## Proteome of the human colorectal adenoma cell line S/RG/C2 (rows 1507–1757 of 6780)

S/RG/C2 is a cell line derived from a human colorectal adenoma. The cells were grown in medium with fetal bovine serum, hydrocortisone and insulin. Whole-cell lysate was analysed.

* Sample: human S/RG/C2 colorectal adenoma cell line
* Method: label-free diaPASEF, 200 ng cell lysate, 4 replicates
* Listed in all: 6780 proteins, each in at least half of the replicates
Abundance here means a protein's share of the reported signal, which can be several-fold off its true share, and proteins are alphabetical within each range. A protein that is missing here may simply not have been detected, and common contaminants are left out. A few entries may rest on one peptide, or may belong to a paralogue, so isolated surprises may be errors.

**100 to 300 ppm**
ABHD14B (Putative protein-lysine deacylase ABHD14B); ACAT2 (Acetyl-CoA acetyltransferase, cytosolic); ACTN1 (Alpha-actinin-1); ADAR (Double-stranded RNA-specific adenosine deaminase); ALG5 (Dolichyl-phosphate beta-glucosyltransferase); ANKS4B (Ankyrin repeat and SAM domain-containing protein 4B); API5 (Apoptosis inhibitor 5); ARHGDIB (Rho GDP-dissociation inhibitor 2); ARPC1B (Actin-related protein 2/3 complex subunit 1B); ARPC2 (Actin-related protein 2/3 complex subunit 2); ASRGL1 (Isoaspartyl peptidase/L-asparaginase); ATAD3A (ATPase family AAA domain-containing protein 3A); ATG3 (Ubiquitin-like-conjugating enzyme ATG3); ATP6AP1 (V-type proton ATPase subunit S1); ATP8B1 (Phospholipid-transporting ATPase IC); BCAS1 (Breast carcinoma-amplified sequence 1); BCL2L1 (Bcl-2-like protein 1); BET1L (BET1-like protein); BOLA1 (BolA-like protein 1); BPNT1 (3'(2'),5'-bisphosphate nucleotidase 1); BUB3 (Mitotic checkpoint protein BUB3).
CA12 (Carbonic anhydrase 12); CADM1 (Cell adhesion molecule 1); CARS2 (Probable cysteine--tRNA ligase, mitochondrial); CASP1 (Caspase-1); CCDC97 (Coiled-coil domain-containing protein 97); CDC42EP1 (Cdc42 effector protein 1); CEMIP2 (Cell surface hyaluronidase CEMIP2); CISD2 (CDGSH iron-sulfur domain-containing protein 2); CLCC1 (Chloride channel CLIC-like protein 1); CLIP1 (CAP-Gly domain-containing linker protein 1); CLYBL (Citramalyl-CoA lyase, mitochondrial); CNP (2',3'-cyclic-nucleotide 3'-phosphodiesterase); COA5 (Cytochrome c oxidase assembly factor 5); COMMD9 (COMM domain-containing protein 9); COMT (Catechol O-methyltransferase); COTL1 (Coactosin-like protein); COX6A1 (Cytochrome c oxidase subunit 6A1, mitochondrial); CREG1 (Protein CREG1); CYP2S1 (Cytochrome P450 2S1); DACH1 (Dachshund homolog 1); DAD1 (Dolichyl-diphosphooligosaccharide--protein glycosyltransferase subunit DAD1).
DBNL (Drebrin-like protein); DDX39B (Spliceosome RNA helicase DDX39B); DDX6 (Probable ATP-dependent RNA helicase DDX6); DECR2 (Peroxisomal 2,4-dienoyl-CoA reductase [(3E)-enoyl-CoA-producing]); DIDO1 (Death-inducer obliterator 1); DNAJB1 (DnaJ homolog subfamily B member 1); DNAJC5 (DnaJ homolog subfamily C member 5); DNM3 (Dynamin-3); DNPEP (Aspartyl aminopeptidase); DYNC1LI2 (Cytoplasmic dynein 1 light intermediate chain 2); EGFR (Epidermal growth factor receptor); EIF3B (Eukaryotic translation initiation factor 3 subunit B); EMC10 (ER membrane protein complex subunit 10); EMC8 (ER membrane protein complex subunit 8); ERGIC3 (Endoplasmic reticulum-Golgi intermediate compartment protein 3); FARSA (Phenylalanine--tRNA ligase alpha subunit); FARSB (Phenylalanine--tRNA ligase beta subunit); FAT1 (Protocadherin Fat 1); FERMT1 (Fermitin family homolog 1); FMC1 (Protein FMC1 homolog); FOXK1 (Forkhead box protein K1).
FUT3 (3-galactosyl-N-acetylglucosaminide 4-alpha-L-fucosyltransferase FUT3); GALE (UDP-glucose 4-epimerase); GALNT7 (N-acetylgalactosaminyltransferase 7); GCA (Grancalcin); GCNT3 (Beta-1,3-galactosyl-O-glycosyl-glycoprotein beta-1,6-N-acetylglucosaminyltransferase 3); GLRX3 (Glutaredoxin-3); GNAQ (Guanine nucleotide-binding protein G(q) subunit alpha); GRIPAP1 (GRIP1-associated protein 1); HDAC2 (Histone deacetylase 2); HM13 (Signal peptide peptidase); HNF4A (Hepatocyte nuclear factor 4-alpha); HSBP1 (Heat shock factor-binding protein 1); HYPK (Huntingtin-interacting protein K); IGF2R (Cation-independent mannose-6-phosphate receptor); IGFBP4 (Insulin-like growth factor-binding protein 4); IK (Protein Red); ILKAP (Integrin-linked kinase-associated serine/threonine phosphatase 2C); ITGA3 (Integrin alpha-3); JAG1 (Protein jagged-1); KCNE3 (Potassium voltage-gated channel subfamily E member 3); KLC4 (Kinesin light chain 4).
LARS1 (Leucine--tRNA ligase, cytoplasmic); LEO1 (RNA polymerase-associated protein LEO1); LGALS9 (Galectin-9); MAT2B (Methionine adenosyltransferase 2 subunit beta); MBD2 (Methyl-CpG-binding domain protein 2); MPZL2 (Myelin protein zero-like protein 2); MRPL13 (Large ribosomal subunit protein uL13m); MRPL38 (Large ribosomal subunit protein mL38); MRPL4 (Large ribosomal subunit protein uL4m); MRPL41 (Large ribosomal subunit protein mL41); MRPS27 (Small ribosomal subunit protein mS27); MYDGF (Myeloid-derived growth factor); NCEH1 (Neutral cholesterol ester hydrolase 1); NDUFA12 (NADH dehydrogenase [ubiquinone] 1 alpha subcomplex subunit 12); NDUFAF8 (NADH dehydrogenase [ubiquinone] 1 alpha subcomplex assembly factor 8); NDUFS5 (NADH dehydrogenase [ubiquinone] iron-sulfur protein 5); NEO1 (Neogenin); NIT2 (Omega-amidase NIT2); NMT1 (Glycylpeptide N-tetradecanoyltransferase 1); NPC1 (NPC intracellular cholesterol transporter 1); NSRP1 (Nuclear speckle splicing regulatory protein 1).
OLA1 (Obg-like ATPase 1); PAIP1 (Polyadenylate-binding protein-interacting protein 1); PCYOX1 (Prenylcysteine oxidase 1); PDXK (Pyridoxal kinase); PES1 (Pescadillo homolog); PET100 (Protein PET100 homolog, mitochondrial); PEX11B (Peroxisomal membrane protein 11B); PGM1 (Phosphoglucomutase-1); PLBD1 (Phospholipase B-like 1); PLBD2 (Putative phospholipase B-like 2); PLCH1 (1-phosphatidylinositol 4,5-bisphosphate phosphodiesterase eta-1); POLR2F (DNA-directed RNA polymerases I, II, and III subunit RPABC2); POR (NADPH--cytochrome P450 reductase); POU2F1 (POU domain, class 2, transcription factor 1); PREB (Guanine nucleotide-exchange factor SEC12); PRKACB (cAMP-dependent protein kinase catalytic subunit beta); PRPF6 (Pre-mRNA-processing factor 6); PSIP1 (PC4 and SFRS1-interacting protein); PSMA4 (Proteasome subunit alpha type-4); PSMA6 (Proteasome subunit alpha type-6); PSMB7 (Proteasome subunit beta type-7).
PSMD1 (26S proteasome non-ATPase regulatory subunit 1); PSMD13 (26S proteasome non-ATPase regulatory subunit 13); PTPRJ (Receptor-type tyrosine-protein phosphatase eta); PUDP (Pseudouridine-5'-phosphatase); RAB22A (Ras-related protein Rab-22A); RAB2A (Ras-related protein Rab-2A); RAB4A (Ras-related protein Rab-4A); RAB5B (Ras-related protein Rab-5B); RAP1BL/RAP1B (Ras-related protein Rap-1b-like protein); RBBP7 (Histone-binding protein RBBP7); RPA3 (Replication protein A 14 kDa subunit); RPL30 (Large ribosomal subunit protein eL30); RPS24 (Small ribosomal subunit protein eS24); SCO1 (Protein SCO1 homolog, mitochondrial); SEC31A (Protein transport protein Sec31A); SEL1L (Protein sel-1 homolog 1); SEPTIN11 (Septin-11); SERPINB5 (Serpin B5); SHFL (Shiftless antiviral inhibitor of ribosomal frameshifting protein); SLC25A1 (Tricarboxylate transport protein, mitochondrial); SLC25A10 (Solute carrier family 25 member 10).
SLC25A6 (ADP/ATP translocase 3); SLC2A1 (Solute carrier family 2, facilitated glucose transporter member 1); SLC7A5 (Large neutral amino acids transporter small subunit 1); SLPI (Antileukoproteinase); SMARCC2 (SWI/SNF complex subunit SMARCC2); SNRPF (Small nuclear ribonucleoprotein F); SOX8 (Transcription factor SOX-8); SPCS2 (Signal peptidase complex subunit 2); SPCS3 (Signal peptidase complex subunit 3); SRC (Proto-oncogene tyrosine-protein kinase Src); STXBP2 (Syntaxin-binding protein 2); SYNJ2BP (Synaptojanin-2-binding protein); TAF7 (Transcription initiation factor TFIID subunit 7); TAX1BP3 (Tax1-binding protein 3); TMEM9B (Transmembrane protein 9B); TMX4 (Thioredoxin-related transmembrane protein 4); TOM1 (Target of Myb1 membrane trafficking protein); TOX4 (TOX high mobility group box family member 4); TPD52L1 (Tumor protein D53); TSSC4 (U5 small nuclear ribonucleoprotein TSSC4); TTC38 (Tetratricopeptide repeat protein 38).
UBA2 (SUMO-activating enzyme subunit 2); UBE2M (NEDD8-conjugating enzyme Ubc12); UBL4A (Ubiquitin-like protein 4A); USP10 (Ubiquitin carboxyl-terminal hydrolase 10); VCL (Vinculin); VMA21 (Vacuolar ATPase assembly integral membrane protein VMA21); VPS4B (Vacuolar protein sorting-associated protein 4B); WASF2 (Actin-binding protein WASF2); WBP4 (WW domain-binding protein 4); WDR18 (WD repeat-containing protein 18); WDR81 (WD repeat-containing protein 81); XPNPEP1 (Xaa-Pro aminopeptidase 1); YBX3 (Y-box-binding protein 3); YIPF4 (Protein YIPF4); ZC3H14 (Zinc finger CCCH domain-containing protein 14); ZC3H4 (Zinc finger CCCH domain-containing protein 4); ZFP36L2 (mRNA decay activator protein ZFP36L2).

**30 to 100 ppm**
ACY1 (Aminoacylase-1); ARCN1 (Coatomer subunit delta); ARFGAP1 (ADP-ribosylation factor GTPase-activating protein 1); ATP2B1 (Plasma membrane calcium-transporting ATPase 1); BAIAP2L1 (BAR/IMD domain-containing adapter protein 2-like 1); BCL7B (B-cell CLL/lymphoma 7 protein family member B); CCDC134 (Coiled-coil domain-containing protein 134); CCNY (Cyclin-Y); CDC42EP4 (Cdc42 effector protein 4); CHRAC1 (Chromatin accessibility complex protein 1); CKAP4 (Cytoskeleton-associated protein 4); CTNNA1 (Catenin alpha-1); EBNA1BP2 (Probable rRNA-processing protein EBP2); ECM1 (Extracellular matrix protein 1); EPB41L1 (Band 4.1-like protein 1); FDXR (NADPH:adrenodoxin oxidoreductase, mitochondrial).
FKBP9 (Peptidyl-prolyl cis-trans isomerase FKBP9); GGA3 (ADP-ribosylation factor-binding protein GGA3); GLRX (Glutaredoxin-1); GPD2 (Glycerol-3-phosphate dehydrogenase, mitochondrial); GSR (Glutathione reductase, mitochondrial); HAGH (Hydroxyacylglutathione hydrolase, mitochondrial); HINT3 (Adenosine 5'-monophosphoramidase HINT3); IFI35 (Interferon-induced 35 kDa protein); ISOC2 (Isochorismatase domain-containing protein 2); JTB (Protein JTB); KALRN (Kalirin); MAN2B2 (Epididymis-specific alpha-mannosidase); MRPL15 (Large ribosomal subunit protein uL15m); MRPL39 (Large ribosomal subunit protein mL39); MRPL52 (Large ribosomal subunit protein mL52); MTHFD1L (Monofunctional C1-tetrahydrofolate synthase, mitochondrial).
MYO1A (Unconventional myosin-Ia); NAP1L1 (Nucleosome assembly protein 1-like 1); NDUFA13 (NADH dehydrogenase [ubiquinone] 1 alpha subcomplex subunit 13); NEBL (Nebulette); OTC (Ornithine transcarbamylase, mitochondrial); PCYT1A (Choline-phosphate cytidylyltransferase A); POGLUT1 (Protein O-glucosyltransferase 1); PSMC6 (26S proteasome regulatory subunit 10B); PSMD11 (26S proteasome non-ATPase regulatory subunit 11); PSMD7 (26S proteasome non-ATPase regulatory subunit 7); PURA (Transcriptional activator protein Pur-alpha); RAB11FIP1 (Rab11 family-interacting protein 1); RAB1B (Ras-related protein Rab-1B); RAB27A (Ras-related protein Rab-27A); RSF1 (Remodeling and spacing factor 1); SCCPDH (Saccharopine dehydrogenase-like oxidoreductase).
SEC61G (Protein transport protein Sec61 subunit gamma); SEMA4B (Semaphorin-4B); SMPD3 (Sphingomyelin phosphodiesterase 3); SPR (Sepiapterin reductase); SRP14 (Signal recognition particle 14 kDa protein); SUCLA2 (Succinate--CoA ligase [ADP-forming] subunit beta, mitochondrial); TACC3 (Transforming acidic coiled-coil-containing protein 3); TCEAL4 (Transcription elongation factor A protein-like 4); TM9SF1 (Transmembrane 9 superfamily member 1); TMEM179B (Transmembrane protein 179B); TMEM51 (Transmembrane protein 51); TNIP1 (TNFAIP3-interacting protein 1); TOMM20 (Mitochondrial import receptor subunit TOM20 homolog); TPBG (Trophoblast glycoprotein); TUFT1 (Tuftelin); TXNL1 (Thioredoxin-like protein 1).
UBL3 (Ubiquitin-like protein 3); ZNRF2 (E3 ubiquitin-protein ligase ZNRF2).